== Protein abundance in human AsPC-1 pancreatic cancer cells, fluvastatin-treated and control cultures combined (rows 1–362 of 3986) ==

AsPC-1 is a human pancreatic ductal adenocarcinoma cell line established from metastatic ascites. The cells were grown with the statin fluvastatin or with DMSO as a vehicle control, and whole-cell lysates were analysed together here. Fluvastatin inhibits HMG-CoA reductase, the rate-limiting enzyme of the mevalonate pathway that supplies cholesterol and isoprenoids for protein prenylation.

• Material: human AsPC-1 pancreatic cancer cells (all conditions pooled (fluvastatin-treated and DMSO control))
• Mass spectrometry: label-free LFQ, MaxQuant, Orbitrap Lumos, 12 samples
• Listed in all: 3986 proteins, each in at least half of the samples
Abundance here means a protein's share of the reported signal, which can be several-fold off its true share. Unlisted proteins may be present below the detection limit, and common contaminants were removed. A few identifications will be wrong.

Keratin, type II cytoskeletal 8 (KRT8) [P05787]: 2.2%; Filamin-B (FLNB) [O75369]: 1.9%; Actin, cytoplasmic 1 (ACTB) [P60709]: 1.7%; Pyruvate kinase PKM (PKM) [P14618]: 1.7%; Keratin, type I cytoskeletal 19 (KRT19) [P08727]: 1.5%; Vimentin (VIM) [P08670]: 1.3%; Heat shock protein HSP 90-beta (HSP90AB1) [P08238]: 1.3%; L-lactate dehydrogenase A chain (LDHA) [P00338]: 1.2%; Peptidyl-prolyl cis-trans isomerase A (PPIA) [P62937]: 1.2%; Tubulin beta-4B chain (TUBB4B) [P68371]: 1.2%; Keratin, type I cytoskeletal 18 (KRT18) [P05783]: 1.2%; Tubulin alpha-1B chain (TUBA1B) [P68363]: 1.1%; Glyceraldehyde-3-phosphate dehydrogenase (GAPDH) [P04406]: 1%; Elongation factor 1-alpha 1 (EEF1A1/EEF1A1P5) [P68104]: 1%; Elongation factor 2 (EEF2) [P13639]: 1%; Heat shock cognate 71 kDa protein (HSPA8) [P11142]: 0.88%; Phosphoglycerate kinase 1 (PGK1) [P00558]: 0.76%; 60 kDa heat shock protein, mitochondrial (HSPD1) [P10809]: 0.73%; Alpha-actinin-4 (ACTN4) [O43707]: 0.7%; Myosin-9 (MYH9) [P35579]: 0.69%; Fructose-bisphosphate aldolase A (ALDOA) [P04075]: 0.65%; Plectin (PLEC) [Q15149]: 0.52%; Protein S100-A11 (S100A11) [P31949]: 0.51%; 14-3-3 protein zeta/delta (YWHAZ) [P63104]: 0.51%; Neuroblast differentiation-associated protein AHNAK (AHNAK) [Q09666]: 0.5%; Protein S100-A6 (S100A6) [P06703]: 0.5%; Annexin A2 (ANXA2/ANXA2P2) [P07355]: 0.49%.
Heat shock protein HSP 90-alpha (HSP90AA1) [P07900]: 0.49%; Ezrin (EZR) [P15311]: 0.48%; Transketolase (TKT) [P29401]: 0.48%; Triosephosphate isomerase (TPI1) [P60174]: 0.47%; Peroxiredoxin-1 (PRDX1) [Q06830]: 0.47%; Fatty acid synthase (FASN) [P49327]: 0.46%; Cofilin-1 (CFL1) [P23528]: 0.45%; Major vault protein (MVP) [Q14764]: 0.44%; Alpha-enolase (ENO1) [P06733]: 0.44%; Malate dehydrogenase, mitochondrial (MDH2) [P40926]: 0.4%; Glycogen phosphorylase, brain form (PYGB) [P11216]: 0.39%; Annexin A4 (ANXA4) [P09525]: 0.39%; Chloride intracellular channel protein 1 (CLIC1) [O00299]: 0.39%; Prelamin-A/C (LMNA) [P02545]: 0.38%; Elongation factor 1-gamma (EEF1G) [P26641]: 0.38%; Heterogeneous nuclear ribonucleoproteins A2/B1 (HNRNPA2B1) [P22626]: 0.37%; Spectrin alpha chain, non-erythrocytic 1 (SPTAN1) [Q13813]: 0.37%; Heat shock protein beta-1 (HSPB1) [P04792]: 0.36%; Profilin-1 (PFN1) [P07737]: 0.35%; Histone H4 (H4C1) [P62805]: 0.35%; Vinculin (VCL) [P18206]: 0.34%; Endoplasmin (HSP90B1) [P14625]: 0.33%; Rab GDP dissociation inhibitor beta (GDI2) [P50395]: 0.31%; Endoplasmic reticulum chaperone BiP (HSPA5) [P11021]: 0.31%; Nucleolin (NCL) [P19338]: 0.31%; Retinaldehyde dehydrogenase 3 (ALDH1A3) [P47895]: 0.3%; ATP-dependent 6-phosphofructokinase, platelet type (PFKP) [Q01813]: 0.3%.
Spectrin beta chain, non-erythrocytic 1 (SPTBN1) [Q01082]: 0.3%; Eukaryotic initiation factor 4A-I (EIF4A1) [P60842]: 0.28%; Protein S100-A4 (S100A4) [P26447]: 0.28%; Transitional endoplasmic reticulum ATPase (VCP) [P55072]: 0.28%; Aldo-keto reductase family 1 member C3 (AKR1C3) [P42330]: 0.28%; Talin-1 (TLN1) [Q9Y490]: 0.28%; Heterogeneous nuclear ribonucleoprotein U (HNRNPU) [Q00839]: 0.27%; Stress-70 protein, mitochondrial (HSPA9) [P38646]: 0.27%; Leucine-rich PPR motif-containing protein, mitochondrial (LRPPRC) [P42704]: 0.27%; Tubulin beta chain (TUBB) [P07437]: 0.26%; Protein disulfide-isomerase A3 (PDIA3) [P30101]: 0.26%; Transgelin-2 (TAGLN2) [P37802]: 0.26%; ATP synthase F(1) complex subunit beta, mitochondrial (ATP5F1B) [P06576]: 0.26%; Stalled ribosome sensor GCN1 (GCN1) [Q92616]: 0.25%; Histone H2B type 1-M (H2BC14/H2BC15/H2BC9/…) [Q99879]: 0.25%; Nucleophosmin (NPM1) [P06748]: 0.25%; Macrophage-capping protein (CAPG) [P40121]: 0.25%; Annexin A1 (ANXA1) [P04083]: 0.24%; T-complex protein 1 subunit gamma (CCT3) [P49368]: 0.24%; Heterogeneous nuclear ribonucleoprotein K (HNRNPK) [P61978]: 0.24%; Heat shock 70 kDa protein 1B (HSPA1B/HSPA1A) [P0DMV9]: 0.24%; T-complex protein 1 subunit theta (CCT8) [P50990]: 0.23%; Bifunctional glutamate/proline--tRNA ligase (EPRS1) [P07814]: 0.23%; T-complex protein 1 subunit beta (CCT2) [P78371]: 0.22%; Phosphoglycerate mutase 1 (PGAM1) [P18669]: 0.22%; 14-3-3 protein epsilon (YWHAE) [P62258]: 0.22%; Fascin (FSCN1) [Q16658]: 0.22%.
Galectin-3 (LGALS3) [P17931]: 0.22%; Protein-glutamine gamma-glutamyltransferase 2 (TGM2) [P21980]: 0.21%; Aldehyde dehydrogenase, mitochondrial (ALDH2) [P05091]: 0.21%; 14-3-3 protein theta (YWHAQ) [P27348]: 0.21%; Bifunctional purine biosynthesis protein ATIC (ATIC) [P31939]: 0.21%; 14-3-3 protein beta/alpha (YWHAB) [P31946]: 0.21%; Small ribosomal subunit protein uS2 (RPSA) [P08865]: 0.21%; Clathrin heavy chain 1 (CLTC) [Q00610]: 0.2%; T-complex protein 1 subunit epsilon (CCT5) [P48643]: 0.2%; Ubiquitin-like modifier-activating enzyme 1 (UBA1) [P22314]: 0.2%; 10 kDa heat shock protein, mitochondrial (HSPE1) [P61604]: 0.2%; T-complex protein 1 subunit alpha (TCP1) [P17987]: 0.2%; Serpin H1 (SERPINH1) [P50454]: 0.2%; Nucleoside diphosphate kinase B (NME2/NME2P1) [P22392]: 0.2%; Polypyrimidine tract-binding protein 1 (PTBP1) [P26599]: 0.2%; Stress-induced-phosphoprotein 1 (STIP1) [P31948]: 0.19%; Neutral alpha-glucosidase AB (GANAB) [Q14697]: 0.19%; Adenylyl cyclase-associated protein 1 (CAP1) [Q01518]: 0.19%; Eukaryotic translation initiation factor 5A-1 (EIF5A/EIF5AL1) [P63241]: 0.19%; Peroxiredoxin-6 (PRDX6) [P30041]: 0.18%; Peroxiredoxin-5, mitochondrial (PRDX5) [P30044]: 0.18%; Elongation factor Tu, mitochondrial (TUFM) [P49411]: 0.18%; X-ray repair cross-complementing protein 5 (XRCC5) [P13010]: 0.18%; Protein disulfide-isomerase (P4HB) [P07237]: 0.18%; T-complex protein 1 subunit delta (CCT4) [P50991]: 0.18%; Histone H2A type 2-C (H2AC20/H2AC18) [Q16777]: 0.18%; Glucose-6-phosphate isomerase (GPI) [P06744]: 0.18%.
Proliferation-associated protein 2G4 (PA2G4) [Q9UQ80]: 0.18%; T-complex protein 1 subunit eta (CCT7) [Q99832]: 0.17%; 14-3-3 protein sigma (SFN) [P31947]: 0.17%; 6-phosphogluconate dehydrogenase, decarboxylating (PGD) [P52209]: 0.17%; Protein disulfide-isomerase A4 (PDIA4) [P13667]: 0.17%; X-ray repair cross-complementing protein 6 (XRCC6) [P12956]: 0.17%; Large ribosomal subunit protein uL4 (RPL4) [P36578]: 0.17%; Actin-related protein 3 (ACTR3) [P61158]: 0.17%; Glutathione S-transferase P (GSTP1) [P09211]: 0.16%; Cytoplasmic dynein 1 heavy chain 1 (DYNC1H1) [Q14204]: 0.16%; Heterogeneous nuclear ribonucleoproteins C1/C2 (HNRNPC) [P07910]: 0.16%; Adenosylhomocysteinase (AHCY) [P23526]: 0.16%; ATP synthase F(1) complex subunit alpha, mitochondrial (ATP5F1A) [P25705]: 0.16%; Elongation factor 1-beta (EEF1B2) [P24534]: 0.16%; Annexin A5 (ANXA5) [P08758]: 0.16%; Myoferlin (MYOF) [Q9NZM1]: 0.16%; Elongation factor 1-delta (EEF1D) [P29692]: 0.16%; 14-3-3 protein gamma (YWHAG) [P61981]: 0.16%; Filamin-A (FLNA) [P21333]: 0.16%; Heterogeneous nuclear ribonucleoprotein A1 (HNRNPA1/HNRNPA1L2) [P09651]: 0.16%; Actin, alpha cardiac muscle 1 (ACTC1/ACTA1/ACTG2/…) [P68032]: 0.16%; Ras GTPase-activating-like protein IQGAP1 (IQGAP1) [P46940]: 0.16%; Thioredoxin (TXN) [P10599]: 0.16%; Small ribosomal subunit protein RACK1 (RACK1) [P63244]: 0.15%; Heterogeneous nuclear ribonucleoprotein M (HNRNPM) [P52272]: 0.15%; Cystatin-B (CSTB) [P04080]: 0.15%; Pre-mRNA-splicing factor CWC22 homolog (CWC22) [Q9HCG8]: 0.15%.
Heat shock 70 kDa protein 4 (HSPA4) [P34932]: 0.15%; Polyadenylate-binding protein 1 (PABPC1) [P11940]: 0.15%; Transaldolase (TALDO1) [P37837]: 0.15%; GTP-binding nuclear protein Ran (RAN) [P62826]: 0.15%; Serpin B5 (SERPINB5) [P36952]: 0.15%; T-complex protein 1 subunit zeta (CCT6A) [P40227]: 0.15%; Phosphatidylethanolamine-binding protein 1 (PEBP1) [P30086]: 0.14%; DNA-dependent protein kinase catalytic subunit (PRKDC) [P78527]: 0.14%; ATP-dependent RNA helicase A (DHX9) [Q08211]: 0.14%; Ribonuclease inhibitor (RNH1) [P13489]: 0.14%; Isocitrate dehydrogenase [NADP] cytoplasmic (IDH1) [O75874]: 0.14%; Small ribosomal subunit protein uS3 (RPS3) [P23396]: 0.14%; Bifunctional phosphoribosylaminoimidazole carboxylase/phosphoribosylaminoimidazole succinocarboxamide synthetase (PAICS) [P22234]: 0.14%; Small ribosomal subunit protein eS1 (RPS3A) [P61247]: 0.14%; Heterogeneous nuclear ribonucleoprotein L (HNRNPL) [P14866]: 0.13%; Protein disulfide-isomerase A6 (PDIA6) [Q15084]: 0.13%; Poly(rC)-binding protein 1 (PCBP1) [Q15365]: 0.13%; C-1-tetrahydrofolate synthase, cytoplasmic (MTHFD1) [P11586]: 0.13%; Inorganic pyrophosphatase (PPA1) [Q15181]: 0.13%; Parkinson disease protein 7 (PARK7) [Q99497]: 0.13%; High mobility group protein B1 (HMGB1) [P09429]: 0.13%; Perilipin-3 (PLIN3) [O60664]: 0.13%; Galectin-4 (LGALS4) [P56470]: 0.13%; Ubiquitin-ribosomal protein eS31 fusion protein (RPS27A/UBA52/UBB/…) [P62979]: 0.13%; Poly(rC)-binding protein 2 (PCBP2) [Q15366]: 0.13%; Heat shock protein 75 kDa, mitochondrial (TRAP1) [Q12931]: 0.13%; Exportin-2 (CSE1L) [P55060]: 0.13%.
Macrophage migration inhibitory factor (MIF) [P14174]: 0.12%; NAD(P)H dehydrogenase [quinone] 1 (NQO1) [P15559]: 0.12%; Spliceosome RNA helicase DDX39B (DDX39B) [Q13838]: 0.12%; UDP-glucose 6-dehydrogenase (UGDH) [O60701]: 0.12%; Large ribosomal subunit protein eL8 (RPL7A) [P62424]: 0.12%; Dihydropyrimidinase-related protein 2 (DPYSL2) [Q16555]: 0.12%; Sulfotransferase 1A4 (SULT1A4/SULT1A3) [P0DMN0]: 0.12%; Leukocyte elastase inhibitor (SERPINB1) [P30740]: 0.12%; Histone H3.3 (H3-3A) [P84243]: 0.11%; Calreticulin (CALR) [P27797]: 0.11%; Bifunctional UDP-N-acetylglucosamine 2-epimerase/N-acetylmannosamine kinase (GNE) [Q9Y223]: 0.11%; Heterogeneous nuclear ribonucleoprotein Q (SYNCRIP) [O60506]: 0.11%; Small ribosomal subunit protein eS4, X isoform (RPS4X) [P62701]: 0.11%; Large ribosomal subunit protein uL18 (RPL5) [P46777]: 0.11%; PDZ and LIM domain protein 1 (PDLIM1) [O00151]: 0.11%; Heat shock protein 105 kDa (HSPH1) [Q92598]: 0.11%; ATP-citrate synthase (ACLY) [P53396]: 0.11%; Endoplasmic reticulum resident protein 29 (ERP29) [P30040]: 0.11%; Small ribosomal subunit protein eS8 (RPS8) [P62241]: 0.11%; Long-chain-fatty-acid--CoA ligase 5 (ACSL5) [Q9ULC5]: 0.1%; Serine/threonine-protein phosphatase PP1-alpha catalytic subunit (PPP1CA) [P62136]: 0.1%; Obg-like ATPase 1 (OLA1) [Q9NTK5]: 0.1%; Tubulin beta-8 chain (TUBB8) [Q3ZCM7]: 0.1%; Protein SET (SET/SETSIP) [Q01105]: 0.098%; Actin-related protein 2/3 complex subunit 1B (ARPC1B) [O15143]: 0.097%; Heterogeneous nuclear ribonucleoprotein A3 (HNRNPA3) [P51991]: 0.097%; BAR/IMD domain-containing adapter protein 2-like 1 (BAIAP2L1) [Q9UHR4]: 0.096%.
Large ribosomal subunit protein uL10 (RPLP0/RPLP0P6) [P05388]: 0.095%; Serine/threonine-protein phosphatase 2A 65 kDa regulatory subunit A alpha isoform (PPP2R1A) [P30153]: 0.094%; Trifunctional purine biosynthetic protein adenosine-3 (GART) [P22102]: 0.094%; Malate dehydrogenase, cytoplasmic (MDH1) [P40925]: 0.094%; Prostaglandin E synthase 3 (PTGES3) [Q15185]: 0.092%; Aldo-keto reductase family 1 member C1 (AKR1C1) [Q04828]: 0.092%; Plastin-3 (PLS3) [P13797]: 0.092%; Importin subunit beta-1 (KPNB1) [Q14974]: 0.09%; Arginine--tRNA ligase, cytoplasmic (RARS1) [P54136]: 0.089%; Glutathione S-transferase omega-1 (GSTO1) [P78417]: 0.088%; Heterogeneous nuclear ribonucleoprotein D0 (HNRNPD) [Q14103]: 0.088%; Alanine--tRNA ligase, cytoplasmic (AARS1) [P49588]: 0.088%; Annexin A11 (ANXA11) [P50995]: 0.087%; Calnexin (CANX) [P27824]: 0.087%; Thioredoxin reductase 1, cytoplasmic (TXNRD1) [Q16881]: 0.087%; Enoyl-CoA hydratase, mitochondrial (ECHS1) [P30084]: 0.086%; Inosine-5'-monophosphate dehydrogenase 2 (IMPDH2) [P12268]: 0.086%; Matrin-3 (MATR3) [P43243]: 0.085%; Large ribosomal subunit protein uL30 (RPL7) [P18124]: 0.085%; Histone H1.4 (H1-4) [P10412]: 0.085%; Large ribosomal subunit protein P2 (RPLP2) [P05387]: 0.085%; Large ribosomal subunit protein P1 (RPLP1) [P05386]: 0.084%; Non-selective voltage-gated ion channel VDAC1 (VDAC1) [P21796]: 0.084%; Coatomer subunit alpha (COPA) [P53621]: 0.083%; Tubulin alpha-1C chain (TUBA1C) [Q9BQE3]: 0.083%; Sarcoplasmic/endoplasmic reticulum calcium ATPase 2 (ATP2A2) [P16615]: 0.082%; Eukaryotic translation initiation factor 3 subunit B (EIF3B) [P55884]: 0.082%.
Hypoxia up-regulated protein 1 (HYOU1) [Q9Y4L1]: 0.082%; Large ribosomal subunit protein uL3 (RPL3) [P39023]: 0.082%; Glucose-6-phosphate 1-dehydrogenase (G6PD) [P11413]: 0.081%; Peroxiredoxin-2 (PRDX2) [P32119]: 0.081%; Proliferating cell nuclear antigen (PCNA) [P12004]: 0.081%; Fructose-1,6-bisphosphatase 1 (FBP1) [P09467]: 0.08%; Citrate synthase, mitochondrial (CS) [O75390]: 0.08%; Calcyclin-binding protein (CACYBP) [Q9HB71]: 0.079%; Peptidyl-prolyl cis-trans isomerase FKBP4 (FKBP4) [Q02790]: 0.079%; Serine hydroxymethyltransferase, mitochondrial (SHMT2) [P34897]: 0.078%; Aminopeptidase B (RNPEP) [Q9H4A4]: 0.078%; Villin-1 (VIL1) [P09327]: 0.078%; Glutaminase kidney isoform, mitochondrial (GLS) [O94925]: 0.077%; Programmed cell death 6-interacting protein (PDCD6IP) [Q8WUM4]: 0.077%; Tumor protein D54 (TPD52L2) [O43399]: 0.077%; Staphylococcal nuclease domain-containing protein 1 (SND1) [Q7KZF4]: 0.076%; Rho GDP-dissociation inhibitor 1 (ARHGDIA) [P52565]: 0.076%; Multifunctional protein CAD (CAD) [P27708]: 0.076%; Heterogeneous nuclear ribonucleoprotein H (HNRNPH1) [P31943]: 0.076%; Large ribosomal subunit protein eL22 (RPL22) [P35268]: 0.076%; WD repeat-containing protein 1 (WDR1) [O75083]: 0.076%; Eukaryotic translation initiation factor 3 subunit A (EIF3A) [Q14152]: 0.076%; Glutamate dehydrogenase 1, mitochondrial (GLUD1/GLUD2) [P00367]: 0.076%; Small ribosomal subunit protein uS15 (RPS13) [P62277]: 0.075%; Proteasome subunit alpha type-7 (PSMA7) [O14818]: 0.075%; Actin-related protein 2 (ACTR2) [P61160]: 0.075%; Hepatoma-derived growth factor (HDGF) [P51858]: 0.075%.
Calpain small subunit 1 (CAPNS1) [P04632]: 0.075%; Small ribosomal subunit protein uS7 (RPS5) [P46782]: 0.074%; Small ribosomal subunit protein uS5 (RPS2) [P15880]: 0.074%; Protein S100-A10 (S100A10) [P60903]: 0.074%; Alpha-actinin-1 (ACTN1) [P12814]: 0.073%; Septin-2 (SEPTIN2) [Q15019]: 0.073%; Aminoacylase-1 (ACY1) [Q03154]: 0.073%; Pyridoxal kinase (PDXK) [O00764]: 0.073%; Glycine--tRNA ligase (GARS1) [P41250]: 0.073%; Aspartate--tRNA ligase, cytoplasmic (DARS1) [P14868]: 0.072%; Small ribosomal subunit protein eS12 (RPS12) [P25398]: 0.072%; Septin-9 (SEPTIN9) [Q9UHD8]: 0.072%; Glutathione synthetase (GSS) [P48637]: 0.071%; Interleukin enhancer-binding factor 3 (ILF3) [Q12906]: 0.071%; Non-POU domain-containing octamer-binding protein (NONO) [Q15233]: 0.07%; Carbonyl reductase [NADPH] 1 (CBR1) [P16152]: 0.07%; Glutathione reductase, mitochondrial (GSR) [P00390]: 0.07%; Fructose-bisphosphate aldolase C (ALDOC) [P09972]: 0.07%; Far upstream element-binding protein 2 (KHSRP) [Q92945]: 0.069%; Calpain-1 catalytic subunit (CAPN1) [P07384]: 0.069%; Lysine--tRNA ligase (KARS1) [Q15046]: 0.069%; Delta-1-pyrroline-5-carboxylate synthase (ALDH18A1) [P54886]: 0.069%; Leukotriene A-4 hydrolase (LTA4H) [P09960]: 0.069%; Small ribosomal subunit protein eS7 (RPS7) [P62081]: 0.068%; Cullin-associated NEDD8-dissociated protein 1 (CAND1) [Q86VP6]: 0.068%; DNA topoisomerase 1 (TOP1) [P11387]: 0.068%; Proteasome activator complex subunit 1 (PSME1) [Q06323]: 0.068%.
Small ribosomal subunit protein uS13 (RPS18) [P62269]: 0.068%; Large ribosomal subunit protein eL6 (RPL6) [Q02878]: 0.068%; Large ribosomal subunit protein eL13 (RPL13) [P26373]: 0.067%; Thioredoxin-dependent peroxide reductase, mitochondrial (PRDX3) [P30048]: 0.066%; Hypoxanthine-guanine phosphoribosyltransferase (HPRT1) [P00492]: 0.066%; Trichohyalin (TCHH) [Q07283]: 0.066%; Lupus La protein (SSB) [P05455]: 0.066%; Actin-related protein 2/3 complex subunit 2 (ARPC2) [O15144]: 0.066%; Probable ATP-dependent RNA helicase DDX5 (DDX5) [P17844]: 0.066%; Large ribosomal subunit protein uL22 (RPL17) [P18621]: 0.065%; Peptidyl-prolyl cis-trans isomerase FKBP1A (FKBP1A) [P62942]: 0.065%; Destrin (DSTN) [P60981]: 0.065%; Importin-5 (IPO5) [O00410]: 0.065%; Splicing factor 3B subunit 3 (SF3B3) [Q15393]: 0.064%; Large ribosomal subunit protein uL1 (RPL10A) [P62906]: 0.064%; Large ribosomal subunit protein uL16 (RPL10) [P27635]: 0.064%; Sulfotransferase 1A1 (SULT1A1) [P50225]: 0.064%; Fumarate hydratase, mitochondrial (FH) [P07954]: 0.064%; Translationally-controlled tumor protein (TPT1) [P13693]: 0.064%; Large ribosomal subunit protein eL30 (RPL30) [P62888]: 0.063%; Cyclin-dependent kinase 1 (CDK1) [P06493]: 0.063%; SH3 domain-binding glutamic acid-rich-like protein 3 (SH3BGRL3) [Q9H299]: 0.063%; Threonine--tRNA ligase 1, cytoplasmic (TARS1) [P26639]: 0.063%; Proteasome activator complex subunit 2 (PSME2) [Q9UL46]: 0.062%; Large ribosomal subunit protein uL6 (RPL9) [P32969]: 0.062%; F-actin-capping protein subunit beta (CAPZB) [P47756]: 0.062%; Very long-chain specific acyl-CoA dehydrogenase, mitochondrial (ACADVL) [P49748]: 0.062%.
Small ribosomal subunit protein eS19 (RPS19) [P39019]: 0.062%; DNA damage-binding protein 1 (DDB1) [Q16531]: 0.062%; Succinate dehydrogenase [ubiquinone] flavoprotein subunit, mitochondrial (SDHA) [P31040]: 0.061%; Transport and Golgi organization protein 1 homolog (MIA3) [Q5JRA6]: 0.061%; Glutaredoxin-3 (GLRX3) [O76003]: 0.061%; ADP/ATP translocase 2 (SLC25A5) [P05141]: 0.061%; Tubulin--tyrosine ligase-like protein 12 (TTLL12) [Q14166]: 0.06%; Adenine phosphoribosyltransferase (APRT) [P07741]: 0.06%; Small ribosomal subunit protein eS6 (RPS6) [P62753]: 0.06%; Leucine--tRNA ligase, cytoplasmic (LARS1) [Q9P2J5]: 0.06%; Coatomer subunit beta (COPB1) [P53618]: 0.06%; Non-selective voltage-gated ion channel VDAC2 (VDAC2) [P45880]: 0.06%; Aspartate aminotransferase, cytoplasmic (GOT1) [P17174]: 0.06%; Peptidyl-prolyl cis-trans isomerase B (PPIB) [P23284]: 0.059%; EH domain-containing protein 1 (EHD1) [Q9H4M9]: 0.059%; Integrin beta-1 (ITGB1) [P05556]: 0.059%; Coronin-1B (CORO1B) [Q9BR76]: 0.059%; Proteasome subunit alpha type-6 (PSMA6) [P60900]: 0.059%; Coatomer subunit gamma-1 (COPG1) [Q9Y678]: 0.059%; Large ribosomal subunit protein eL14 (RPL14) [P50914]: 0.058%; Sorcin (SRI) [P30626]: 0.058%; Heterogeneous nuclear ribonucleoprotein F (HNRNPF) [P52597]: 0.058%; Heterogeneous nuclear ribonucleoprotein U-like protein 2 (HNRNPUL2) [Q1KMD3]: 0.058%; Nucleolar RNA helicase 2 (DDX21) [Q9NR30]: 0.058%; Small ribosomal subunit protein uS11 (RPS14) [P62263]: 0.058%; Src substrate cortactin (CTTN) [Q14247]: 0.058%; Eukaryotic peptide chain release factor GTP-binding subunit ERF3A (GSPT1) [P15170]: 0.058%.
Proteasome subunit alpha type-4 (PSMA4) [P25789]: 0.057%; Electron transfer flavoprotein subunit alpha, mitochondrial (ETFA) [P13804]: 0.057%; Small ribosomal subunit protein uS9 (RPS16) [P62249]: 0.057%; Exportin-1 (XPO1) [O14980]: 0.056%; Adenosine 5'-monophosphoramidase HINT1 (HINT1) [P49773]: 0.056%; Heterogeneous nuclear ribonucleoprotein R (HNRNPR) [O43390]: 0.056%; General transcription factor II-I (GTF2I) [P78347]: 0.056%; Acetyl-CoA acetyltransferase, cytosolic (ACAT2) [Q9BWD1]: 0.055%; Sequestosome-1 (SQSTM1) [Q13501]: 0.055%; Unconventional myosin-Ic (MYO1C) [O00159]: 0.055%; Ubiquitin-conjugating enzyme E2 N (UBE2N/UBE2NL) [P61088]: 0.055%; U5 small nuclear ribonucleoprotein 200 kDa helicase (SNRNP200) [O75643]: 0.055%; 6-phosphogluconolactonase (PGLS) [O95336]: 0.055%; Proteasome subunit alpha type-1 (PSMA1) [P25786]: 0.055%; Small ribosomal subunit protein eS17 (RPS17) [P08708]: 0.054%; Coactosin-like protein (COTL1) [Q14019]: 0.054%; Large ribosomal subunit protein uL14 (RPL23) [P62829]: 0.054%; Large ribosomal subunit protein eL15 (RPL15) [P61313]: 0.054%; Acyl-CoA-binding protein (DBI) [P07108]: 0.054%; Eukaryotic translation initiation factor 6 (EIF6) [P56537]: 0.054%; Large ribosomal subunit protein eL18 (RPL18) [Q07020]: 0.054%; Vacuolar protein sorting-associated protein 35 (VPS35) [Q96QK1]: 0.054%; Paxillin (PXN) [P49023]: 0.054%; E3 ubiquitin-protein ligase UBR4 (UBR4) [Q5T4S7]: 0.054%; Splicing factor U2AF 65 kDa subunit (U2AF2) [P26368]: 0.054%; LIM and SH3 domain protein 1 (LASP1) [Q14847]: 0.054%; Ras-related protein Rab-1A (RAB1A) [P62820]: 0.054%.
Pre-mRNA-processing factor 19 (PRPF19) [Q9UMS4]: 0.053%; Eukaryotic translation initiation factor 2 subunit 3 (EIF2S3/EIF2S3B) [P41091]: 0.053%; Eukaryotic translation initiation factor 4 gamma 1 (EIF4G1) [Q04637]: 0.053%; Cytosolic non-specific dipeptidase (CNDP2) [Q96KP4]: 0.053%; Myosin light polypeptide 6 (MYL6) [P60660]: 0.053%; Calretinin (CALB2) [P22676]: 0.053%; Isoleucine--tRNA ligase, cytoplasmic (IARS1) [P41252]: 0.053%; Splicing factor, proline- and glutamine-rich (SFPQ) [P23246]: 0.053%; Complement component 1 Q subcomponent-binding protein, mitochondrial (C1QBP) [Q07021]: 0.053%; Importin-7 (IPO7) [O95373]: 0.052%; Proteasome subunit alpha type-5 (PSMA5) [P28066]: 0.052%.

The most abundant proteins are those expected of a carcinoma cell line. They include the simple-epithelium keratins 8, 18 and 19, cytoskeletal proteins such as actin, tubulins, filamin-B and vimentin, glycolytic enzymes such as pyruvate kinase, lactate dehydrogenase A and GAPDH, and chaperones of the HSP90 and HSP70 families. Fatty acid synthase also ranks high, and the mevalonate-pathway enzyme isopentenyl-diphosphate isomerase is detected at lower levels.